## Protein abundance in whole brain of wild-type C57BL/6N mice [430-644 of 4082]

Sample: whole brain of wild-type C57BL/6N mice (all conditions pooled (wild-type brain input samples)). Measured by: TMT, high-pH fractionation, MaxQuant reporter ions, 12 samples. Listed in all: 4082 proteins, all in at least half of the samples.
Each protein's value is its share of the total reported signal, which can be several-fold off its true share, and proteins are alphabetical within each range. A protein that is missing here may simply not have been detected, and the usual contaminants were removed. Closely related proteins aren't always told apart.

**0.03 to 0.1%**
• Alanine--tRNA ligase, cytoplasmic (Aars1)
• Abl interactor 2 (Abi2)
• Long-chain specific acyl-CoA dehydrogenase, mitochondrial (Acadl)
• Acetyl-CoA acetyltransferase, mitochondrial (Acat1)
• Alpha-centractin (Actr1a)
• Actin-related protein 2 (Actr2)
• Alcohol dehydrogenase class-3 (Adh5)
• Adenosine kinase (Adk)
• Acylglycerol kinase, mitochondrial (Agk)
• 1-acyl-sn-glycerol-3-phosphate acyltransferase gamma (Agpat3)
• S-adenosylhomocysteine hydrolase-like protein 1 (Ahcyl1)
• CD166 antigen (Alcam)
• Aldehyde dehydrogenase, mitochondrial (Aldh2)
• Succinate-semialdehyde dehydrogenase, mitochondrial (Aldh5a1)
• MICOS complex subunit Mic27 (Apool)
• Sodium/potassium-transporting ATPase subunit beta-3 (Atp1b3)
• Plasma membrane calcium-transporting ATPase 1 (Atp2b1)
• ATP synthase F(1) complex subunit gamma, mitochondrial (Atp5f1c)
• V-type proton ATPase subunit H (Atp6v1h)
• Ataxin-10 (Atxn10)
• Brain acid soluble protein 1 (Basp1)
• Protein bassoon (Bsn)
• Calcium-binding protein 39 (Cab39)
• Cell adhesion molecule 2 (Cadm2)
• Calcium/calmodulin-dependent protein kinase type II subunit alpha (Camk2a)
• CaM kinase-like vesicle-associated protein (Camkv)
• Calpain small subunit 1 (Capns1)
• Peripheral plasma membrane protein CASK (Cask)
• MICOS complex subunit Mic19 (Chchd3)
• Cytoskeleton-associated protein 4 (Ckap4)
• Cytoskeleton-associated protein 5 (Ckap5)
• Chloride intracellular channel protein 4 (Clic4)
• UMP-CMP kinase (Cmpk1)
• Coatomer subunit alpha (Copa)
• Coatomer subunit beta (Copb1)
• COP9 signalosome complex subunit 2 (Cops2)
• Complexin-2 (Cplx2)
• Dihydropyrimidinase-related protein 1 (Crmp1)
• Quinone oxidoreductase (Cryz)
• Casein kinase II subunit alpha (Csnk2a1)
• Cystatin-C (Cst3)
• C-terminal-binding protein 1 (Ctbp1)
• Catenin delta-1 (Ctnnd1)
• Cytochrome b5 type B (Cyb5b)
• Cytochrome c1, heme protein, mitochondrial (Cyc1)
• Dynactin subunit 1 (Dctn1)
• Probable ATP-dependent RNA helicase DDX17 (Ddx17)
• Spliceosome RNA helicase Ddx39b (Ddx39b/Ddx39a)
• 2,4-dienoyl-CoA reductase [(3E)-enoyl-CoA-producing], mitochondrial (Decr1)
• Dematin (Dmtn)
• Dipeptidyl peptidase 3 (Dpp3)
• Dynein light chain 2, cytoplasmic (Dynll2)
• Dysferlin (Dysf)
• Elongation factor 1-delta (Eef1d)
• EH domain-containing protein 1 (Ehd1)
• Eukaryotic initiation factor 4A-I (Eif4a1)
• Elongin-C (Eloc)
• Gamma-enolase (Eno2)
• ERC protein 2 (Erc2)
• Endoplasmic reticulum resident protein 29 (Erp29)
• Electron transfer flavoprotein subunit beta (Etfb)
• Fatty acid-binding protein, heart (Fabp3)
• Fatty acid-binding protein 5 (Fabp5)
• Fatty acid-binding protein, brain (Fabp7)
• F-box only protein 2 (Fbxo2)
• Fermitin family homolog 2 (Fermt2)
• Fumarate hydratase, mitochondrial (Fh)
• Peptidyl-prolyl cis-trans isomerase FKBP1A (Fkbp1a)
• Ferritin heavy chain (Fth1)
• RNA-binding protein FUS (Fus)
• Stalled ribosome sensor GCN1 (Gcn1)
• Golgi apparatus protein 1 (Glg1)
• Glutaminase kidney isoform, mitochondrial (Gls)
• Glyoxylate reductase/hydroxypyruvate reductase (Grhpr)
• Glutathione S-transferase Mu 2 (Gstm2)
• Glutathione S-transferase Mu 5 (Gstm5)
• Histone H1.1 (H1-1)
• Histidine--tRNA ligase, cytoplasmic (Hars1)
• 3-hydroxyisobutyryl-CoA hydrolase, mitochondrial (Hibch)
• Heterogeneous nuclear ribonucleoprotein A/B (Hnrnpab)
• Heterogeneous nuclear ribonucleoproteins C1/C2 (Hnrnpc)
• Heterogeneous nuclear ribonucleoprotein F (Hnrnpf)
• Heterogeneous nuclear ribonucleoprotein K (Hnrnpk)
• Heterogeneous nuclear ribonucleoprotein M (Hnrnpm)
• Heterogeneous nuclear ribonucleoprotein Q (Hnrnpr)
• Homer protein homolog 1 (Homer1)
• Neuron-specific calcium-binding protein hippocalcin (Hpca)
• Heat shock 70 kDa protein 12A (Hspa12a)
• Heat shock-related 70 kDa protein 2 (Hspa2)
• 10 kDa heat shock protein, mitochondrial (Hspe1)
• Heat shock protein 105 kDa (Hsph1)
• Isocitrate dehydrogenase [NAD] subunit gamma 1, mitochondrial (Idh3g)
• Interleukin enhancer-binding factor 3 (Ilf3)
• Scaffold protein ILK (Ilk)
• Integrin alpha-1 (Itga1)
• Alpha-ketoglutarate dehydrogenase component 4 (Kgd4)
• KH domain-containing, RNA-binding, signal transduction-associated protein 1 (Khdrbs1)
• Far upstream element-binding protein 2 (Khsrp)
• Kinectin (Ktn1)
• LIM and SH3 domain protein 1 (Lasp1)
• Protein lin-7 homolog A (Lin7a)
• Prolow-density lipoprotein receptor-related protein 1 (Lrp1)
• Leucine-rich repeat-containing protein 59 (Lrrc59)
• Mesencephalic astrocyte-derived neurotrophic factor (Manf)
• Amine oxidase [flavin-containing] A (Maoa)
• Dual specificity mitogen-activated protein kinase kinase 1 (Map2k1)
• Mitogen-activated protein kinase 10 (Mapk10)
• Mitogen-activated protein kinase 3 (Mapk3)
• Microtubule-associated protein RP/EB family member 2 (Mapre2)
• Matrin-3 (Matr3)
• Myelin-oligodendrocyte glycoprotein (Mog)
• Unconventional myosin-XVIIIa (Myo18a)
• Unconventional myosin-Va (Myo5a)
• Myoferlin (Myof)
• Nascent polypeptide-associated complex subunit alpha, muscle-specific form (Naca)
• Alpha-soluble NSF attachment protein (Napa)
• Asparagine--tRNA ligase, cytoplasmic (Nars1)
• Neurocan core protein (Ncan)
• Nucleolin (Ncl)
• NADH dehydrogenase [ubiquinone] 1 alpha subcomplex subunit 9, mitochondrial (Ndufa9)
• NADH dehydrogenase [ubiquinone] iron-sulfur protein 2, mitochondrial (Ndufs2)
• NADH dehydrogenase [ubiquinone] iron-sulfur protein 6, mitochondrial (Ndufs6)
• Neuronal growth regulator 1 (Negr1)
• Na(+)/H(+) exchange regulatory cofactor NHE-RF1 (Nherf1)
• Non-POU domain-containing octamer-binding protein (Nono)
• Nucleophosmin (Npm1)
• Neuronal cell adhesion molecule (Nrcam)
• 5'(3')-deoxyribonucleotidase, cytosolic type (Nt5c)
• Platelet-activating factor acetylhydrolase IB subunit beta (Pafah1b1)
• Serine/threonine-protein kinase PAK 1 (Pak1)
• Serine/threonine-protein kinase PAK 2 (Pak2)
• Protein-L-isoaspartate(D-aspartate) O-methyltransferase (Pcmt1)
• Pyruvate dehydrogenase E1 component subunit beta, mitochondrial (Pdhb)
• PDZ and LIM domain protein 1 (Pdlim1)
• PDZ and LIM domain protein 7 (Pdlim7)
• Profilin-1 (Pfn1)
• 6-phosphogluconate dehydrogenase, decarboxylating (Pgd)
• Membrane-associated progesterone receptor component 1 (Pgrmc1)
• Prohibitin-2 (Phb2)
• Peptidyl-prolyl cis-trans isomerase NIMA-interacting 1 (Pin1)
• Protein phosphatase 1 regulatory subunit 12A (Ppp1r12a)
• Serine/threonine-protein phosphatase 2A catalytic subunit beta isoform (Ppp2cb)
• Protein phosphatase 3 catalytic subunit alpha (Ppp3ca)
• Thioredoxin-dependent peroxide reductase, mitochondrial (Prdx3)
• Protein kinase C alpha type (Prkca)
• Protein kinase C beta type (Prkcb)
• PC4 and SFRS1-interacting protein (Psip1)
• 26S proteasome regulatory subunit 4 (Psmc1)
• 26S proteasome regulatory subunit 6A (Psmc3)
• 26S proteasome regulatory subunit 6B (Psmc4)
• 26S proteasome regulatory subunit 8 (Psmc5)
• 26S proteasome non-ATPase regulatory subunit 1 (Psmd1)
• 26S proteasome non-ATPase regulatory subunit 11 (Psmd11)
• Proteasome activator complex subunit 1 (Psme1)
• Polypyrimidine tract-binding protein 1 (Ptbp1)
• Prostaglandin E synthase 3 (Ptges3)
• Ras-related protein Rab-2A (Rab2a)
• Ras-related C3 botulinum toxin substrate 1 (Rac1)
• Ran-specific GTPase-activating protein (Ranbp1)
• Rap1 GTPase-GDP dissociation stimulator 1 (Rap1gds1)
• RNA-binding protein 14 (Rbm14)
• Receptor expression-enhancing protein (Reep5)
• Large ribosomal subunit protein uL16 (Rpl10/Rpl10l)
• Large ribosomal subunit protein eL24 (Rpl24)
• Large ribosomal subunit protein uL3 (Rpl3)
• Large ribosomal subunit protein eL38 (Rpl38)
• Large ribosomal subunit protein uL18 (Rpl5)
• Large ribosomal subunit protein eL8 (Rpl7a)
• Large ribosomal subunit protein uL6 (Rpl9)
• Large ribosomal subunit protein uL10 (Rplp0)
• Small ribosomal subunit protein eS12 (Rps12)
• Small ribosomal subunit protein uS15 (Rps13)
• Small ribosomal subunit protein uS19 (Rps15)
• Small ribosomal subunit protein eS25 (Rps25)
• Small ribosomal subunit protein eS1 (Rps3a)
• Small ribosomal subunit protein eS4 (Rps4x)
• Small ribosomal subunit protein eS8 (Rps8)
• Small ribosomal subunit protein uS4 (Rps9)
• Ribosome-binding protein 1 (Rrbp1)
• Ras suppressor protein 1 (Rsu1)
• RNA-splicing ligase RtcB homolog (Rtcb)
• Reticulon-3 (Rtn3)
• Protein S100-A10 (S100a10)
• Ribosome maturation protein SBDS (Sbds)
• Sterol carrier protein 2 (Scp2)
• Septin-9 (Septin9)
• Alpha-1-antitrypsin 1-3 (Serpina1c/Serpina1a)
• Adapter Sh3bgrl (Sh3bgrl)
• Endophilin-B2 (Sh3glb2)
• NAD-dependent protein deacetylase sirtuin-2 (Sirt2)
• S-phase kinase-associated protein 1 (Skp1)
• Staphylococcal nuclease domain-containing protein 1 (Snd1)
• Small nuclear ribonucleoprotein Sm D2 (Snrpd2)
• Sorting nexin-3 (Snx3)
• Superoxide dismutase [Cu-Zn] (Sod1)
• Superoxide dismutase [Mn], mitochondrial (Sod2)
• Serine/arginine-rich splicing factor 1 (Srsf1)
• Stathmin (Stmn1)
• Synapsin-2 (Syn2)
• Synaptojanin-1 (Synj1)
• Synaptotagmin-1 (Syt1)
• Tight junction protein 2 (Tjp2)
• Tubulin polymerization-promoting protein family member 3 (Tppp3)
• Translin (Tsn)
• Thiosulfate sulfurtransferase (Tst)
• Ubiquitin-conjugating enzyme E2 N (Ube2n)
• Ubiquitin-conjugating enzyme E2 variant 2 (Ube2v2)
• Vesicle-associated membrane protein-associated protein A (Vapa)
• Prefoldin subunit 3 (Vbp1)
• Versican core protein (Vcan)
• Non-selective voltage-gated ion channel VDAC2 (Vdac2)
• Vacuolar protein-sorting-associated protein 25 (Vps25)
• Vacuolar protein sorting-associated protein 35 (Vps35)
• von Willebrand factor A domain-containing protein 5A (Vwa5a)
• Zyxin (Zyx)